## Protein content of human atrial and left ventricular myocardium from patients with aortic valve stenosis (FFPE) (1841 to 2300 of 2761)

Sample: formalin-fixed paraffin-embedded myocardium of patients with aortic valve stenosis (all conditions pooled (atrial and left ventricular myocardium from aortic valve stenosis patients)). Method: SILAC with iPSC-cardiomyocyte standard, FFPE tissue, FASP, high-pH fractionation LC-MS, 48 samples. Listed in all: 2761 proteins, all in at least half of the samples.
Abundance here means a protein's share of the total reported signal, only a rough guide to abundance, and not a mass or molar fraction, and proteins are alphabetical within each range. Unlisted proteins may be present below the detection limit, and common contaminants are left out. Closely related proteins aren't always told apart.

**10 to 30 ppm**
A1BG; ACAT2; ACOX3; ACSL3; ADAM10; ADCY5; AHCYL2; AIDA; AIMP2; ALCAM; ALDH18A1; ALPK3; ANKRD1; ANO6; AOC3; AP3B1; AP3D1; APOL2.
APP; ARFIP1; ARL6IP4; ARMC1; ARMCX2; ARPC1B; ARPC5L; ASMTL; ATAD1; ATE1; ATP13A1; ATP5MF; ATP6V0D1; ATP6V1B2; B2M; Mitochondrial dicarboxylate carrier (B4DLN1); BAG2; BAX.
BMP1/TLL2; BMP5; BOLA2; BRCC3; BST2; CAB39L; CACNA2D2; CACNB2; CAMK2A; CASP3; CCDC124; CCNY; CCS; CD151; CD63; CD81; CD99; CDC42BPB.
CDK5RAP3; CDK9; CELF2; CES2; CHID1; CHMP6; CLGN; CLPP; CLTA; CLUH; COA6; COG2; COPE; COPS5; COPS8; CORO1C; CORO7; COX17.
CPSF7; CSDA; CSNK1A1; CSRP1; CSTF1; CTPS2; CUL1; CUL3; DCTN3; DDRGK1; DDX42; DFFA; DHRS7; DIP2B; DKC1; DLG1; DNAJA1; DNAJC13.
DPM3; DPP7; DST; DTYMK; DYNC1LI2; DYNLL1; DYNLT1; ECHDC1; ECSIT; EEFSEC; EIF4B; EIF4G2; ELMOD2; EML1; EPS15L1; ERGIC2; ETF1; EXOC2.
EXOC4; EXOC8; EXOG; FAF2; FARSA; FDX1; FILIP1; FKBP10; FKBP5; FKBP9; FOXK1; FOXRED1; FXR2; FYCO1; G3BP1; G3BP2; GAPVD1; GBF1.
GJA1; GLRX; GLYR1; GOLPH3; GPX7; GPX8; GSPT1; GSS; GUCY1A1; GUCY1B1; HCFC1; HDAC2; HEXA; HMGCL; HOMER1; HSPA2; HSPB3; HTATSF1.
IDE; IGHG3; IRF2BPL; ITIH2; LAMTOR2; LLGL1; LMAN2L; LMOD1; LMOD2; LNPEP; LPL; LRP1; LSM3; LSM8; LUC7L3; MAN2B1; MAP2K1; MAP3K20.
MAPK14; MARCKSL1; MARK2; MAT2A; MBOAT7; MCM4; MCM5; MCU; ME3; MFN1; MIA3; MOB2; MPC2; MRPL18; MRPL2; MRPL27; MRPL45; MRPL9.
MRPS15; MRPS18B; MRPS9; MRRF; MSH6; MSRA; MTCH1; MTFP1; MTFR1L; MTHFD1L; MTPAP; MTREX; MYEF2; MYH7B; MYOF; NAA15; NAV1; NAXE.
NCBP1; NCLN; NCSTN; NDRG2; NDUFAF4; NDUFB6; NDUFB7; NDUFV3; NEK9; NENF; NFIC; NIBAN1; NIT1; NKX2-5; NMT1; NPLOC4; NRP2; NSUN2.
NT5DC2; NTPCR; NUDT16L1; NUP205; NUP54; OGA; OPA3; OSGEP; OXA1L; PACS1; PAIP1; PAK2; PBXIP1; PCBD1; PDLIM3; PDS5B; PDXP; PEPD.
PGM3; PHKG2; PHPT1; PITHD1; PITPNA; PKIA; PLEKHA6; PLIN4; PLOD3; PLRG1; PNPT1; POFUT1; POLDIP2; PPCS; PPIL3; PPM1A; PPP2R5A; PPP2R5D.
PPP6C; PRCP; PRKAB2; PRPF31; PRPF4; PRUNE1; PSME3; PTGES3; PTPN11; PTPRD; PTRHD1; PUDP; PXDN; PXN; cDNA FLJ31479 fis, clone NT2NE2001634, moderately similar to NADH-UBIQUINONE OXIDOREDUCTASE 9 KD SUBUNIT (Q96DP0); QNG1; RAB8A; RAB9B.
RABGAP1; RAD21; RANGAP1; RAP2C; RBM10; RBM20; RBM25; RCN2; REEP5; RHOC; RHOT1; RNPS1; RO60; RPA3; RPRD1B; RPS6KA3; RRAD; RRAGA.
RRAGC; RRAS2; SAR1A; SAR1B; SCAMP3; SDHD; SDR39U1; SEPTIN8; SERBP1; SF3A2; SF3B6; SFXN4; SH3BGRL3; SH3GL1; SIN3A; SIRT5; SLC16A3; SLC1A4.
SLC25A23; SLC2A3; SLIT3; SMARCB1; SMARCD3; SMCHD1; SMU1; SNCA; SNRPA; SNRPA1; SNRPB2; SNRPF; SNX6; SPAG7; SPG7; SPHKAP; SREK1; SRP72.
SRSF11; SRSF6; SSRP1; STT3A; STX12; STXBP3; SUMO1/SUMO1P1; SUPT16H; SYNGR2; TAGLN2; TARS3; TATDN1; TAX1BP3; TBCB; TBL2; TGFB1I1; TIMM22; TIMM9.
TM9SF4; TMEM14C; TMEM201; TMEM256; TMTC3; TMX3; TMX4; TNFAIP8; TOM1; TRIM32; TRMT112; TSC22D4; TTLL12; TUBB2A; TXNDC12; UBA6; UBAP2L; UBL4A.
UFD1; UROD; USP24; USP39; VASP; VPS4A; WDR37; WDR77; WNK1; XPNPEP3; XRN2; YAP1; ZFR.

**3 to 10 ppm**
ACTR1B; AMACR; ATP6V1F; BCAS2; BLMH; CARM1; CCDC9B; CLPTM1; CMBL; COASY; COQ7; COX7A2L; CRKL; CUX1; CYP51A1; DCAF7; DHRS1; DKFZp686A13234; DMAC2L; DNAJC5; DPM1; DPYSL4; EDF1; EIF2B5; EIF3G; EMC8; EPHX2.
ERBB2; ESYT1; FAM120A; FHIT; FMR1; FRY; GOLGA3; GOLGB1; GUK1; IGBP1; KPNA6; LACTB; LANCL2; MAP1S; MAPK9/MAPK10; MRPL13; MRPL15; MRPL30; MRPL38; MVD; NFYC; NUDT5; PCYT2; PFDN5; PFDN6; PHKA2; PLS3.
POGZ; PPFIBP1; PRKRA; PRNP; PTGR3; PTPRK; RAB27A; RCC1; RECQL; RPA2; SACM1L; SAMHD1; SEC61A1; SEL1L; SGPL1; SNAP23; SNW1; SON; SPATS2L; SRP54; SRPK2; THYN1; TOLLIP; TOR1AIP1; TRIM63; TXN2; UBQLN4.
UBR3; USP15; VAMP2; VBP1; WARS2; YIF1A.